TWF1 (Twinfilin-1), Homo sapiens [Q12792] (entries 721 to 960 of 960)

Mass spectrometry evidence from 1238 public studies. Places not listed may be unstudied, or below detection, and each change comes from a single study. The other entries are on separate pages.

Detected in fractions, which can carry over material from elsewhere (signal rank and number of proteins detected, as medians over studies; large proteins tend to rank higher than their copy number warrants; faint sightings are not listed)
• LS1034 cells, culture medium | no. 290 of 5700 (1 study)
• fibroblasts, cytosol (Homo sapiens with Murine respirovirus) | no. 330 of 5900 (1 study)
• H1299 cells, nuclear inclusions | no. 270 of 3300 (1 study)
• fibroblasts, cytosol | no. 380 of 6100 (1 study)
• COLO 205 cells, culture medium | no. 360 of 2200 (1 study)
• MHCC97L cells, culture medium | no. 260 of 1100 (1 study)
• Caco-2 cells, extracellular vesicles | no. 350 of 1700 (1 study)
• Caco-2 cells, culture medium | no. 410 of 2200 (1 study)
• LN-308 cells, culture medium | no. 290 of 1100 (1 study)
• BEAS-2B cells, cytoplasm | no. 560 of 3800 (1 study)
• WI-26 fibroblasts, culture medium | no. 410 of 2000 (1 study)
• IMR-90 cells, soluble fraction | no. 780 of 7100 (1 study)
• PANC-1 cells, extracellular vesicles | no. 480 of 2500 (1 study)
• iPSC-derived motor neurons, synaptosomes | no. 550 of 3300 (1 study)
• HCT116 cells, culture medium | no. 460 of 2400 (1 study)
• MCF7 cells, extracellular vesicles | no. 500 of 2600 (1 study)
• HEK293F cells, cytosol | no. 530 of 2900 (1 study)
• seminal plasma, extracellular vesicles | no. 480 of 2200 (1 study)
• LoVo cells, culture medium | no. 480 of 2100 (1 study)
• HCT116 cells, cytoplasm | no. 540 of 2700 (1 study)
• BxPC-3 cells, culture medium | no. 530 of 2600 (1 study)
• iPSC-derived astrocytes, extracellular vesicles | no. 550 of 2700 (1 study)
• PANC-1 cells, culture medium | no. 580 of 2800 (1 study)
• foreskin fibroblasts, cytoplasm | no. 870 of 5900 (1 study)
• SW480 cells, culture medium | no. 690 of 3700 (2 studies, 480 to 900)
• HT-29 cells, culture medium | no. 540 of 2200 (1 study)
• Huh7 cells, cytoplasm | no. 870 of 5700 (1 study)
• nasal epithelial cells, mucus | no. 730 of 4000 (1 study)
• NCI-H358 cells in decellularized lung scaffold, extracellular matrix extract (Homo sapiens with Rattus norvegicus) | no. 660 of 3000 (1 study)
• LoVo cells, extracellular vesicles | no. 550 of 2000 (1 study)
• colorectal cancer organoids, culture medium | no. 760 of 3700 (1 study)
• RKO cells, culture medium | no. 580 of 2200 (1 study)
• HNSCC cell lines, culture medium | no. 680 of 3000 (1 study)
• HEK293F cells, cytoplasm | no. 950 of 5700 (1 study)
• dental pulp stem cells, culture medium | no. 600 of 2300 (1 study)
• HT-29 cells, extracellular vesicles | no. 610 of 2300 (1 study)
• glioblastoma cells, culture medium | no. 620 of 2400 (1 study)
• engineered vascular tissue, ECM-enriched extract (guanidine) | no. 1100 of 7800 (1 study)
• KM12L4a cells, culture medium | no. 670 of 2700 (1 study)
• HBEC34-KT cells, culture medium | no. 920 of 5000 (1 study)
• bronchial epithelial cells, mucus | no. 820 of 4000 (1 study)
• A549 cells, late endosomes (Homo sapiens with Influenza A virus) | no. 1200 of 7200 (1 study)
• MDA-MB-231 cells, cytosol | no. 900 of 4200 (1 study)
• A549 cells, early endosomes (Homo sapiens with Influenza A virus) | no. 1200 of 7400 (1 study)
• pancreatic ductal adenocarcinoma cells, secretome | no. 800 of 3100 (1 study)
• brain microvascular endothelial cells, extracellular vesicles | no. 800 of 2900 (1 study)
• umbilical vein endothelial cells, mitochondria (Homo sapiens with Acinetobacter baumannii) | no. 760 of 2600 (1 study)
• HUVEC, culture medium | no. 870 of 3100 (1 study)
• MDA-MB-231 cells, membranes | no. 1000 of 4300 (1 study)
• foreskin fibroblasts, nucleus | no. 1100 of 4500 (1 study)
• HEK293 cells, cytosol | no. 940 of 3500 (1 study)
• MDA-MB-231 cells, nucleus | no. 1100 of 4600 (1 study)
• PC-3 cells, extracellular vesicles | no. 990 of 3600 (1 study)
• HEK293 cells, soluble fraction | no. 1100 of 4300 (1 study)
• engineered vascular tissue, soluble extract | no. 1500 of 8100 (1 study)
• virions (Zaire ebolavirus with Homo sapiens) | no. 980 of 3300 (1 study)
• HEK293T cells, microsomes | no. 1400 of 6400 (1 study)
• HCT116 cells, membranes | no. 1100 of 3800 (1 study)
• neuroblastoma xenograft, plasma membrane | no. 1300 of 4500 (1 study)
• lung cancer cell lines, culture medium | no. 1200 of 4100 (1 study)
• HEK293F cells, nucleus | no. 1500 of 5100 (1 study)
• spinal cord, synaptoneurosomes | no. 1600 of 5500 (1 study)
• glioblastoma cells, mitochondria-associated membranes | no. 1900 of 7500 (1 study)
• angular gyrus, sarkosyl-insoluble fraction | no. 2100 of 7500 (1 study)

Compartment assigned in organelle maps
• cytosol | U2OS cells, iNeurons, HaCaT cells, iPSC-CMs, CFBE41o- cells, A549 cells
• cytoplasm | MRC-5 cells, fibroblasts

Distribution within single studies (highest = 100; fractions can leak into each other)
• biliary tract cancer cell lines 100, pleura cancer cell lines 94, kidney cancer cell lines 87, thyroid cancer cells 78, down to haematopoietic and lymphoid cancer cell lines 25
• HCC1954 cells 100, LCC2 cells 62, MCF7 cells 59, HCC1937 cells 57, down to HCC1187 cells 39
• HCC1419 cells 100, SUM149PT cells 89, BT-20 cells 77, T47D cells 76, down to HCC1143 cells 56
• neural progenitor cells 100, cortical neurons 40, induced pluripotent stem cells 21
• hepatic stellate cells 100, liver sinusoidal endothelial cells 73, hepatocytes 30, Kupffer cells 18
• foreskin fibroblasts 100, embryoid bodies 24, induced pluripotent stem cells 20
• RKO cells 100, HT-29 cells 35, induced pluripotent stem cells 13
• foreskin fibroblasts 100, embryoid bodies 33, embryonic stem cells 25
• foreskin fibroblasts 100, embryoid bodies 42, embryonic stem cells 27
• ACHN cells 100, Caki-1 cells 99, Caki-2 cells 98, ECRF24 cells 54, down to A-498 cells 44
• HEL92.1.7 cells 100, NB4 cells 53, OCI-AML3 cells 52, UT-7 cells 51, down to HL-60 cells 13
• SK-MEL-3 cells 100, G-361 cells 89, RPMI-7951 cells 60, A375 cells 47, down to SK-MEL-1 cells 20
• TT cells 100, KYSE-270 cells 71, SU.86.86 cells 46, COR-L24 cells 34
• foreskin fibroblasts 100, 2102Ep cells 32, embryonic stem cells 7
• HUVEC 100, iPSC-derived endothelial cells 97, induced pluripotent stem cells 18
• SK-N-AS cells 100, CAL-33 cells 90, HEK293T cells 51, Jurkat cells 13
• U2OS cells 100, HCT116 cells 93, RPE1 cells 91, HEK293T cells 47
• PLC/PRF/5 cells 100, HLE cells 93, Huh7 cells 73, HLF cells 64, down to Hep3B cells 29
• MCF7 cells 100, SK-MEL-147 cells 94, A431 cells 94, NCI-H1975 cells 79, down to K562 cells 13
• AsPC-1 cells 100, HPAC cells 85, PANC-1 cells 46, Panc 10.05 cells 46, down to SW1990 cells 31
• GAMG cells 100, A549 cells 92, U2OS cells 92, MCF7 cells 73, down to Jurkat cells 4
• NCI-H1975 cells culture medium 100, NCI-H23 cells culture medium 92, NCI-H1437 cells culture medium 44
• NIH:OVCAR-3 cells 100, JHOC-5 cells 78, SK-OV-3 cells 76, CaOV3 cells 71, down to A2780 cells 38
• K562 cells 100, MOLM-16 cells 59, NOMO-1 cells 48
• fractions of HEK293T cells: whole 100, microsomes 76, REEP5-positive ER membrane vesicles 45

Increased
• CR-1-31-B (10 nM, 36 h) vs DMSO [human A375 melanoma cells]: 1.7-fold (n=4)
• ERRα shRNA knockdown vs control shRNA [human Caki-1 clear cell renal carcinoma cells]: 3-fold (n=3)
• SARS-CoV-2 infection (24 h) vs mock [human Calu-3 cells]: 1.3-fold (n=3)
• day 43 vs day 0 of differentiation [human cerebral organoids derived from stem cells]: 1.7-fold (n=4)
• day 70 vs day 0 of differentiation [human cerebral organoids derived from stem cells]: 2.2-fold (n=4)
• day 120 vs day 0 of differentiation [human cerebral organoids derived from stem cells]: 2.3-fold (n=4)
• cortical organoids (IDMA medium) vs undifferentiated iPSCs [10-week cortical organoids differentiated from human induced pluripotent stem cells vs human induced pluripotent stem cells (UCLiOO017-A-1 line)]: 1.6-fold (n=3)
• embryoid body differentiation vs undifferentiated stem cells [embryoid bodies differentiated from human HS980 embryonic stem cells vs human HS980 embryonic stem cells]: 1.5-fold (n=3)
• IFNα2a vs untreated, in USP18 knockout [human HAP1 cells]: 1.7-fold (n=3)
• cysteine-free medium vs complete medium (24 h) [human HEK293T cells]: 1.5-fold (n=4)
• 10-fold excess cysteine vs complete medium (24 h) [human HEK293T cells]: 1.6-fold (n=4)
• MG132 vs DMSO in cysteine-free medium [human HEK293T cells]: 1.8-fold (n=4)
• MLN4924 vs DMSO in cysteine-free medium [human HEK293T cells]: 1.6-fold (n=4)
• day 12 of hepatogenic differentiation vs day 0 undifferentiated [human induced pluripotent stem cells undergoing hepatogenic differentiation]: 3.6-fold (n=4)
• day 12 of HC3X differentiation vs day 0 undifferentiated [human induced pluripotent stem cells undergoing hepatogenic differentiation]: 1.7-fold (n=4)
• day 20 of HC3X differentiation vs day 0 undifferentiated [human induced pluripotent stem cells undergoing hepatogenic differentiation]: 2.2-fold (n=4)
• induced hepatocytes vs iPSCs, both control [induced hepatocytes differentiated from human iPSCs in culture vs human induced pluripotent stem cells]: 1.8-fold (n=5)
• Ngn2-induced neurons (18 days) vs hiPSCs [human hiPSC-derived Ngn2-induced neurons vs human hiPSCs]: 3.5-fold (n=2)
• day 2 vs day 0 of neuronal differentiation [H9 human embryonic stem cells differentiating into induced neurons by NGN2 induction]: 1.4-fold (n=2)
• day 4 vs day 0 of neuronal differentiation [H9 human embryonic stem cells differentiating into induced neurons by NGN2 induction]: 1.8-fold (n=2)
• day 6 vs day 0 of neuronal differentiation [H9 human embryonic stem cells differentiating into induced neurons by NGN2 induction]: 2-fold (n=2)
• day 8 vs day 0 of neuronal differentiation [H9 human embryonic stem cells differentiating into induced neurons by NGN2 induction]: 1.9-fold (n=2); this study has 2 more such comparisons
• day 60 vs day 5 of maturation, cTnC D65A mutant [human iPSC-derived cardiomyocytes]: 3.2-fold (n=3)
• iPSC-derived endothelial cells (day 21) vs undifferentiated iPSCs [human iPSC-derived endothelial cells vs human induced pluripotent stem cells]: 4.7-fold (n=3)
• day 17 of differentiation vs day 0 [human induced pluripotent stem cells differentiated into keratinocytes in culture]: 5.5-fold (n=5)
• day 7 of neuronal differentiation vs undifferentiated iPSCs [human KOLF2.1J iPSCs differentiated into neurons in culture]: 2.2-fold (n=5)
• day 10 of neuronal differentiation vs undifferentiated iPSCs [human KOLF2.1J iPSCs differentiated into neurons in culture]: 3.2-fold (n=5)
• day 14 of neuronal differentiation vs undifferentiated iPSCs [human KOLF2.1J iPSCs differentiated into neurons in culture]: 3.4-fold (n=5)
• day 21 of neuronal differentiation vs undifferentiated iPSCs [human KOLF2.1J iPSCs differentiated into neurons in culture]: 3-fold (n=5)
• day 28 of neuronal differentiation vs undifferentiated iPSCs [human KOLF2.1J iPSCs differentiated into neurons in culture]: 2.9-fold (n=5)
• day 17 of differentiation vs day 0 iPSCs [human Ff-I01 iPSCs differentiated into hepatocyte-like cells in 2D culture]: 1.9-fold (n=2)
• day 21 of differentiation vs day 0 iPSCs [human Ff-I01 iPSCs differentiated into hepatocyte-like cells in 2D culture]: 2.5-fold (n=3)
• basal-out suspension culture vs Matrigel culture, both in differentiation medium for 6 days [human jejunal enteroids derived from adult stem cells]: 1.6-fold (n=4)
• apical-out suspension culture vs Matrigel culture, both in differentiation medium for 6 days [human jejunal enteroids derived from adult stem cells]: 2.2-fold (n=4)
• chromophobe renal cell carcinoma tumour vs adjacent healthy kidney tissue [adjacent non-tumour kidney tissue from patients with chromophobe renal cell carcinoma]: 4.8-fold (n=10)
• M1 macrophages vs monocytes [monocyte-derived myeloid cells from healthy human blood donors vs monocytes from healthy human blood donors]: 4.6-fold (n=3)
• M2 macrophages vs monocytes [monocyte-derived myeloid cells from healthy human blood donors vs monocytes from healthy human blood donors]: 5.1-fold (n=3)
• co-culture with neural progenitor cells vs spheroids alone [human MCF-7 breast cancer cells FACS-sorted from 3D spheroids]: 1.3-fold (n=4)
• M2c (M-CSF, then IL-10) vs M1 (GM-CSF, then LPS and IFN-γ) [primary human monocyte-derived macrophages differentiated in vitro from blood CD14+ monocytes]: 2.2-fold (n=4)
• neural progenitor cells vs pluripotent stem cells [neural progenitor cells differentiated from human induced pluripotent stem cells vs human induced pluripotent stem cells]: 4.7-fold (n=6)
• acinar cell carcinoma vs normal [formalin-fixed paraffin-embedded pancreas tissue from people]: 2.2-fold (n=9)
• pancreatoblastoma vs normal [formalin-fixed paraffin-embedded pancreas tissue from people]: 2.1-fold (n=9)
• pancreatic ductal adenocarcinoma vs normal [formalin-fixed paraffin-embedded pancreas tissue from people]: 1.8-fold (n=9)
• day 59 duct-like organoids vs day 13 pancreatic progenitors [pancreatic cells differentiated in vitro from human embryonic stem cell line HUES8]: 1.7-fold (n=3)
• PC3 prostate cancer cells vs benign RWPE-1 cells, both in MEM [human PC3 prostate cancer cells vs human RWPE-1 benign prostate epithelial cells]: 2-fold (n=3)
• day 8 vs day 0 of neuronal induction, 2D culture [human ReNcell neural stem cells differentiated into neurons]: 1.5-fold (n=2)
• day 18 vs day 0 of neuronal induction, 2D culture [human ReNcell neural stem cells differentiated into neurons]: 1.5-fold (n=2)
• retinoic acid (7 days) vs vehicle [human SH-SY5Y neuroblastoma cells]: 1.6-fold (n=3)
• 8 days vs 0 min of differentiation [human pluripotent stem cells differentiating into cerebral organoids]: 1.4-fold (n=4)
• MZ1-resistant vs parental [human SUM159 breast cancer cells]: 1.6-fold (n=4)
• semantic dementia vs non-demented controls [laser-microdissected grey matter of temporal cortex from human post-mortem brain]: 1.5-fold (n=22)
• TNF plus cycloheximide (24 h) vs before treatment [culture supernatant of human THP-1 cells]: 3.9-fold (n=4)
• PMA-differentiated M0 macrophages vs undifferentiated THP-1 monocytes [PMA-differentiated human THP-1 macrophages vs human THP-1 cells]: 1.9-fold (n=3)
• H2O2 (60 min) vs untreated [chromatin fraction of human U2OS cells]: 2.1-fold (n=4)

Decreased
• SARS-CoV-2 infection vs mock [primary human brain astrocytes cultured from healthy cortical tissue]: 1.4-fold (n=3)
• HIV-1 and SARS-CoV-2 co-infection vs mock [primary human brain astrocytes cultured from healthy cortical tissue]: 1.5-fold (n=3)
• EBV infection (4 days) vs uninfected [primary B cells isolated from human peripheral blood and cultured]: 1.5-fold (n=3)
• EBV infection (7 days) vs uninfected [primary B cells isolated from human peripheral blood and cultured]: 1.7-fold (n=3)
• EBV infection (14 days) vs uninfected [primary B cells isolated from human peripheral blood and cultured]: 1.8-fold (n=3)
• EBV infection (28 days) vs uninfected [primary B cells isolated from human peripheral blood and cultured]: 1.7-fold (n=3)
• adipogenic differentiation (14 days) vs undifferentiated [human bone marrow-derived mesenchymal stromal cells expanded in culture]: 2.1-fold (n=5)
• neurons vs neural progenitor cells [cortical neurons differentiated from human induced pluripotent stem cells vs neural progenitor cells differentiated from human induced pluripotent stem cells]: 2.5-fold (n=6)
• leader vs follower subpopulation [conditioned medium of human H1299 leader subpopulation cells vs conditioned medium of human H1299 follower subpopulation cells]: 2.2-fold (n=4)
• Barrett's esophagus vs normal esophagus [esophageal biopsies from humans]: 4.6-fold (n=5)
• TM9SF2 knockdown vs non-targeting shRNA control [human H460 lung cancer cells]: 1.8-fold (n=3)
• MERS-CoV infection (24 h) vs mock [human Huh7 hepatoma cells]: 1.5-fold (n=3)
• iPSC 201B7 vs parental dermal fibroblasts [human induced pluripotent stem cells 201B7 vs human dermal fibroblasts HDF1388 in culture]: 4.1-fold (n=3)
• day 4 of differentiation vs day 0 iPSCs [human Ff-I01 iPSCs differentiated into hepatocyte-like cells in 2D culture]: 1.4-fold (n=2)
• day 7 of differentiation vs day 0 iPSCs [human Ff-I01 iPSCs differentiated into hepatocyte-like cells in 2D culture]: 1.6-fold (n=3)
• day 9 of differentiation vs day 0 iPSCs [human Ff-I01 iPSCs differentiated into hepatocyte-like cells in 2D culture]: 1.4-fold (n=3)
• ATP6V1E1 knockdown vs non-targeting control [lysosomes isolated by Lyso-IP from human K562 CRISPRi cells (total lysosomal extract)]: 1.7-fold (n=3)
• differentiation day 2 (48 h) vs proliferating myoblasts (day -1) [immortalized human KM155C25 skeletal muscle satellite cells]: 1.4-fold (n=3)
• differentiation day 3 (72 h) vs proliferating myoblasts (day -1) [immortalized human KM155C25 skeletal muscle satellite cells]: 1.6-fold (n=3)
• differentiation day 4 (96 h) vs proliferating myoblasts (day -1) [immortalized human KM155C25 skeletal muscle satellite cells]: 1.8-fold (n=3)
• STARD7 shRNA knockdown vs control shRNA [human MCF7 breast cancer cells]: 2.7-fold (n=3)
• doxycycline-induced EWSR1-FLI1 knockdown vs untreated [human MHH-ES-1 Ewing sarcoma cells with doxycycline-inducible EWSR1-FLI1 shRNA]: 1.8-fold (n=3)
• day 10 vs day 1 of differentiation, without IGF1 [primary human myotubes differentiated in culture from skeletal muscle myoblasts in serum-free medium]: 2.3-fold (n=4)
• day 10 vs day 1 of differentiation, with IGF1 [primary human myotubes differentiated in culture from skeletal muscle myoblasts in serum-free medium]: 2.3-fold (n=4)
• 500 nM brequinar (7 days) vs DMSO [human PaTu-8902 pancreatic cancer cells]: 1.4-fold (n=3)
• 5 uM brequinar (7 days) vs DMSO [human PaTu-8902 pancreatic cancer cells]: 1.4-fold (n=3)
• doxycycline-induced EWSR1-FLI1 knockdown vs untreated [human RD-ES Ewing sarcoma cells with doxycycline-inducible EWSR1-FLI1 shRNA]: 2.5-fold (n=3)
• differentiated vs undifferentiated, wild type [human SH-SY5Y neuroblastoma cells]: 2-fold (n=3)
• periprosthetic joint infection vs non-infectious arthroplasty failure [sonicate fluid from arthroplasty components removed at revision surgery from people]: 1.7-fold (n=24)
• SW620 vs SW480 cells [human SW620 colorectal adenocarcinoma cells vs human SW480 colorectal adenocarcinoma cells]: 1.5-fold (n=3)
• chronic vs acute stimulation at day 6 [in vitro stimulated primary human T cells]: 6.6-fold (n=3)
• chronic vs acute stimulation at day 8 [in vitro stimulated primary human T cells]: 5.4-fold (n=3)
• temozolomide for 6 days vs untreated [human U251 glioblastoma cells under continuous temozolomide treatment]: 1.5-fold (n=5)
• fibroid vs myometrium [uterine fibroid tissue from women undergoing surgery vs uterine myometrium tissue from women undergoing surgery for uterine fibroids]: 1.3-fold (n=39)
• TA shRNA knockdown vs wild type (10 days) [human WaGa Merkel cell carcinoma cells]: 1.6-fold (n=3)

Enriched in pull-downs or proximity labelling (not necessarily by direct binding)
• BioID2-CRBN pull-down vs control [streptavidin pull-downs of biotinylated proteins from cultured human epithelial cells expressing BioID2 constructs]: 3.5-fold (n=5)
• ATP5A pull-down vs mitochondrial-targeted control, empty vector, DMSO [streptavidin pull-downs of mitochondrial fractions from human cultured cells expressing TurboID (BF) fusions]: 2.3-fold (n=3)
• FLAG-BGRL pull-down vs empty vector [anti-FLAG pull-downs from human HCT116 cells]: 2.2-fold (n=6)
• FLAG-BGRL pull-down vs empty vector [anti-FLAG pull-downs from human HKE3 cells]: 3.2-fold (n=8)
• anti-AAK1 IP from wild-type vs AAK1 knockout cells [anti-AAK1 immunoprecipitates from human hTERT RPE1 cells]: 7.2-fold (n=4)
• MFN2 pull-down vs IgG control pull-down, in wild-type cells [anti-MFN2 immunoprecipitations from human MShef11 embryonic stem cells vs anti-IgG control immunoprecipitations from human MShef11 embryonic stem cells]: 2.5-fold (n=3)
• GFP-VPS4a pull-down vs GFP control pull-down [anti-GFP pull-downs from human U2OS cells]: 3.4-fold (n=3)

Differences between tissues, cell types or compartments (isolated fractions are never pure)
• embryonal carcinoma cells vs foreskin fibroblasts [Homo sapiens]: 2.5-fold lower (n=3)
• density fraction 7 (mitochondria-enriched EVs) vs fraction 4 (endo-lysosomal-enriched EVs) [extracellular vesicles isolated by density gradient from postmortem brain tissue of individuals with Alzheimer's disease]: 1.6-fold lower (n=8)
• density fraction 8 vs fraction 1 [extracellular vesicles isolated by density gradient from postmortem brain tissue of individuals with Alzheimer's disease]: 3.5-fold lower (n=5)
• nucleus vs cytosol, resting cells [Homo sapiens CD4+ T cells]: 2.6-fold lower (n=3)
• membrane/organelle fraction vs cytosol, resting cells [Homo sapiens CD4+ T cells]: 3.4-fold lower (n=3)
• embryonic stem cells vs foreskin fibroblasts [Homo sapiens]: 13-fold lower (n=3)
• FOXJ1-positive vs FOXJ1-negative epithelium [laser-microdissected epithelial cells from human fallopian tube lesions and high-grade serous carcinoma]: 1.6-fold higher (n=25)
• fibroblastic foci vs IPF alveoli [laser-capture microdissected formalin-fixed lung tissue from humans]: 2-fold higher (n=12)
• fibroblasts vs iPSCs [Homo sapiens]: 5-fold higher (n=3)
• foreskin fibroblasts vs H9 embryonic stem cells [Homo sapiens]: 4-fold higher (n=3)
• foreskin fibroblasts vs HS980 embryonic stem cells [Homo sapiens]: 3.7-fold higher (n=3)
• microsomes vs cell lysate [human HEK293T cells expressing cleavable epitope-tagged REEP5]: 1.4-fold lower (n=3)
• microsomes vs cell lysate [human HEK293T cells expressing cleavable epitope-tagged SEC61b]: 1.4-fold lower (n=3)
• hepatic stellate cells vs hepatocytes [Homo sapiens]: 3.6-fold higher (n=3)
• HLE cells vs PH5CH hepatocytes [Homo sapiens]: 2-fold higher (n=3)
• HT-29 cells vs iPSCs [Homo sapiens]: 2.6-fold higher (n=3)
• Huh-7 Lunet hepatoma cells vs HEK293 cells [Homo sapiens]: 2-fold higher (n=4)
• HUVECs vs iPSCs [Homo sapiens]: 5.4-fold higher (n=3)
• neurites vs somata, wild-type ZNF804A [Homo sapiens iPSC-derived cortical neurons]: 1.8-fold higher (n=5)
• KURAMOCHI vs NIHOVCAR3 cells [Homo sapiens]: 2.5-fold lower (n=6)
• KURAMOCHI vs CAOV3 cells [Homo sapiens]: 1.8-fold lower (n=6)
• liver sinusoidal endothelial cells vs hepatocytes [Homo sapiens]: 2.5-fold higher (n=3)
• MoVes vs small EVs [extracellular vesicles from human MDA-MB-231 breast cancer cells]: 1.6-fold higher (n=3)
• nucleus vs cytosol [human neural stem cells]: 1.7-fold lower (n=4)
• hSYN1::dTomato+ neurons vs SOX2::EGFP+ progenitors at day 60 [Homo sapiens]: 1.4-fold lower (n=3)
• hSYN1::dTomato+ neurons vs SOX2::EGFP+ progenitors at day 90 [Homo sapiens]: 1.5-fold lower (n=3)
• PC3 vs 22RV1 cells, both vehicle controls in full medium [Homo sapiens]: 2.6-fold higher (n=2)
• RKO cells vs iPSCs [Homo sapiens]: 7.3-fold higher (n=3)
• small extracellular vesicles vs cell lysate [human SW480 colorectal cancer cells]: 11-fold higher (n=3)
• large extracellular vesicles vs cell lysate [human SW480 colorectal cancer cells]: 11-fold higher (n=3)
• small extracellular vesicles vs cell lysate [human SW620 colorectal cancer cells]: 18-fold higher (n=3)
• large extracellular vesicles vs cell lysate [human SW620 colorectal cancer cells]: 20-fold higher (n=3)
• small membrane-bound remnants vs cell lysate [human SW620 colorectal cancer cells]: 6.2-fold higher (n=3)
• extruded nanovesicles vs whole cell lysate [Homo sapiens trophectoderm stem cells]: 2.3-fold lower (n=5)
• white matter vs cortex in control brain [laser-microdissected formalin-fixed post-mortem human brain tissue]: 2.5-fold higher (n=3)

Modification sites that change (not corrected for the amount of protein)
• K135 acetylation (Q12792): HDAC3 knockout with catalytically inactive HDAC3 vs wild type [human HAP1 cells]: 1.7-fold lower (n=3)
• S143 phosphorylation (Q12792): 10% serum (10 min) vs untreated [human cardiac myocytes (HCM) in culture]: 3.1-fold higher (n=4)
• S143 phosphorylation (Q12792): 10% serum (10 min) vs untreated [human DLD-1 cells]: 1.6-fold higher (n=4)
• S143 phosphorylation (Q12792): Salmonella infection (30 min) vs uninfected [human HCT116 cells]: 4.7-fold higher (n=3)
• S143 phosphorylation (Q12792): Salmonella infection (2 h) vs uninfected [human HCT116 cells]: 1.7-fold higher (n=3)
• S143 phosphorylation (Q12792): Salmonella infection for 2 h vs 30 min [human HCT116 cells]: 2.7-fold lower (n=3)
• S143 phosphorylation (Q12792): 10% serum (10 min) vs untreated [human ML-1 cells]: 1.9-fold higher (n=4)
• S143 phosphorylation (Q12792): USP7 inhibitor (2 h) vs untreated [human retinal pigment epithelial cells]: 1.7-fold higher (n=3)
• S143 phosphorylation (Q12792): USP7 inhibitor (4 h) vs untreated [human retinal pigment epithelial cells]: 1.6-fold higher (n=2)
• S143 phosphorylation (Q12792): okadaic acid vs untreated [human retinal pigment epithelial cells]: 1.5-fold higher (n=3)
• S322 phosphorylation (Q12792): 30 min anti-IgM stimulation vs unstimulated, both with DMSO solvent [human BL-2 Burkitt lymphoma cells]: 1.5-fold higher (n=2)
• T148 phosphorylation (Q12792): CRP-XL (10 µg/ml, 5 min) vs resting [washed blood platelets from healthy adult volunteers]: 1.5-fold higher (n=5)
• T174 phosphorylation (Q12792): 10% serum (10 min) vs untreated [human BT-474 cells]: 15-fold higher (n=4)
• T349 phosphorylation (Q12792): CT45 siRNA vs control siRNA, carboplatin [human 59M ovarian cancer cells]: quantified only in siCtrl carboplatin (n=4)
• T349 phosphorylation (Q12792): MRTX1257 (24 h) vs DMSO [human MIA PaCa-2 pancreatic cancer cells]: 1.7-fold lower (n=4)
• T349 phosphorylation (Q12792): okadaic acid vs untreated [human retinal pigment epithelial cells]: 1.5-fold higher (n=3)
• T349 phosphorylation (Q12792): kinase-dead DYRK1A(K188R)-SFB vs wild-type DYRK1A-SFB overexpression [human RPE-1 retinal pigment epithelial cells]: 1.4-fold lower (n=4)